# VDAC1 (Non-selective voltage-gated ion channel VDAC1), Sus scrofa [Q9MZ16]

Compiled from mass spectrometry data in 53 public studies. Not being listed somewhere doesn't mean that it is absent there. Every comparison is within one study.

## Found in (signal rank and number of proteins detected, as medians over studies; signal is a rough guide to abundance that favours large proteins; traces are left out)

anterior pituitary cells	rank 12 of 6400 (1 study)
caudate nucleus	rank 49 of 5100 (1 study)
cerebral cortex	rank 69 of 4600 (1 study)
IPEC-J2 cells (Sus scrofa with Salmonella enterica)	rank 53 of 2100 (1 study)
heart	rank 47 of 1400 (1 study)
right atrium	rank 100 of 5200 (1 study)
right ventricle	rank 100 of 5000 (1 study)
IPEC-J2 cells	rank 65 of 2000 (1 study)
left atrium	rank 110 of 5200 (1 study)
longissimus dorsi muscle	rank 110 of 5100 (1 study)
pancreatic ductal organoids	rank 150 of 8300 (1 study)
granulosa cells	rank 100 of 3700 (2 studies, 28 to 180)
left ventricle	rank 130 of 5000 (1 study)
skeletal muscle (thigh)	rank 87 of 1700 (1 study)
skeletal muscle (upper arm)	rank 88 of 1600 (1 study)
adenohypophysis	rank 120 of 2600 (1 study)
feces (microbial community with Sus scrofa domesticus)	rank 31 of 160 (1 study)
WSL-R cells	rank 49 of 390 (1 study)
heart	rank 100 of 1700 (3 studies, 91 to 140)
proximal colon	rank 160 of 3500 (1 study)
WSL cells	rank 160 of 3300 (2 studies, 110 to 200)
vocal fold	rank 110 of 1600 (1 study)
skeletal muscle	rank 120 of 1800 (4 studies, 100 to 150)
heart left ventricle	rank 150 of 2400 (2 studies, 110 to 190)
biceps femoris muscle	rank 95 of 910 (1 study)
pituitary gland	rank 260 of 6400 (1 study)
liver	rank 200 of 3700 (2 studies, 130 to 280)
kidney	rank 190 of 3300 (1 study)
sperm	rank 140 of 1700 (1 study)
retina	rank 87 of 610 (3 studies, 39 to 360)
muscle satellite cells	rank 190 of 2700 (1 study)
triceps brachii muscle	rank 110 of 950 (1 study)
pancreas	rank 330 of 6500 (2 studies, 270 to 390)
cecum	rank 260 of 3500 (1 study)
distal colon	rank 240 of 3200 (1 study)
glomerulus	rank 160 of 1400 (1 study)
monocyte-derived macrophages (Sus scrofa with African swine fever virus)	rank 91 of 420 (2 studies, 75 to 110)
endometrium	rank 330 of 5100 (1 study)
mandibular alveolar bone	rank 94 of 400 (1 study)
breast	rank 220 of 2200 (1 study)
maxillary alveolar bone	rank 99 of 430 (1 study)
monocyte-derived macrophages (Sus scrofa with Suid alphaherpesvirus 1)	rank 72 of 200 (1 study)
bladder urothelium	rank 120 of 490 (1 study)
lung lower lobe	rank 340 of 3200 (1 study)
lung upper lobe	rank 320 of 2900 (1 study)
lung	rank 430 of 4200 (2 studies, 350 to 520)
peripheral blood mononuclear cells	rank 370 of 2800 (1 study)
liver	rank 290 of 1500 (1 study)
duodenum	rank 440 of 3500 (1 study)
artery	rank 350 of 2100 (1 study)
lung	rank 410 of 2800 (2 studies, 320 to 500)
monocyte-derived macrophages	rank 130 of 270 (2 studies, 50 to 210)
skeletal muscle	rank 240 of 780 (1 study)
small intestine submucosa	rank 310 of 1300 (1 study)
stomach fundus	rank 460 of 2400 (1 study)
stomach pylorus	rank 520 of 3000 (1 study)
jejunum	rank 560 of 3500 (1 study)
airway leukocytes	rank 480 of 2400 (1 study)
oocytes	rank 490 of 1700 (1 study)
fermented sausage (Sus scrofa with Lactococcus lactis)	rank 520 of 1900 (1 study)
articular cartilage	rank 280 of 520 (1 study)
ileum	rank 720 of 3300 (1 study)
jejunum	rank 600 of 1300 (1 study)
jejunum (Sus scrofa domesticus with Porcine epidemic diarrhea virus)	rank 600 of 1300 (1 study)

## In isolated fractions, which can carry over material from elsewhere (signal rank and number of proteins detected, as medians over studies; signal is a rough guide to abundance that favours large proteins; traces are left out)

gastric parietal cells, tubulovesicles	rank 11 of 2400 (1 study)
gastric parietal cells, stimulation-associated vesicles	rank 26 of 2400 (1 study)
artery, decellularized extracellular matrix	rank 330 of 2400 (1 study)
breast, decellularized extracellular matrix	rank 340 of 1300 (1 study)
liver, microsomes	rank 390 of 1600 (1 study)

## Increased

6 months vs 0 months old, large-body Lijiang pigs [longissimus dorsi muscle of large-body Lijiang pigs]: 1.8× (n=3)

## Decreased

DMD exon 52 deletion vs wild type, younger than 1 week [skeletal muscle of domestic pigs]: 1.6× (n=4)

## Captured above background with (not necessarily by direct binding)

CP204L-GFP pull-down vs GFP alone, both mock-infected [GFP-trap pull-downs from wild boar lung WSL cells stably expressing GFP or CP204L-GFP]: 4.6× (n=3)
CP204L-GFP pull-down vs GFP alone, both infected with ASFV [GFP-trap pull-downs from wild boar lung WSL cells stably expressing GFP or CP204L-GFP]: 4× (n=4)
VPS39-GFP pull-down vs GFP alone, uninfected [anti-GFP pull-downs from porcine WSL lung-derived cells expressing VPS39-GFP vs anti-GFP pull-downs from porcine WSL lung-derived cells expressing GFP]: quantified only in VPS39 mock (n=3)
VPS39-GFP pull-down vs GFP alone, ASFV-infected [anti-GFP pull-downs from porcine WSL lung-derived cells expressing VPS39-GFP vs anti-GFP pull-downs from porcine WSL lung-derived cells expressing GFP]: 6.3× (n=4)